Callithrix jacchus Glucosidase alpha, acid (GAA)

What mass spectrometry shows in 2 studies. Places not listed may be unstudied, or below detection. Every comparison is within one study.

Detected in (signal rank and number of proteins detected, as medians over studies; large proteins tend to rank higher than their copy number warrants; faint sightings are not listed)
testis | rank 860 of 2500 (1 study)
testicular peritubular cells | rank 1100 of 2200 (1 study)

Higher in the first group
bleomycin (25 µg/ml, 24 h, analysed after 10 days) vs DMSO vehicle, in immortalized marmoset testicular peritubular cells (iMKTPC) in culture: 1.7x (n=4)